## Homo sapiens C11orf16 (Uncharacterized protein C11orf16) [Q9NQ32]

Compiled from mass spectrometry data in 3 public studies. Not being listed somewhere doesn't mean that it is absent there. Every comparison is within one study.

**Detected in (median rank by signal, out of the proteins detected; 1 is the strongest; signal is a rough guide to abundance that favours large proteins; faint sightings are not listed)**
  nasal epithelium ALI culture  rank 2100 of 4300 (1 study)
  nasal epithelium ALI culture (Homo sapiens with Severe acute respiratory syndrome coronavirus 2)  rank 2300 of 4300 (1 study)
  bronchoalveolar lavage fluid  rank 3100 of 4600 (1 study)

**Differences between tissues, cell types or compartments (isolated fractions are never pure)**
  FOXJ1-positive vs FOXJ1-negative epithelium — laser-microdissected epithelial cells from human fallopian tube lesions and high-grade serous carcinoma — 2.1x higher (n=25)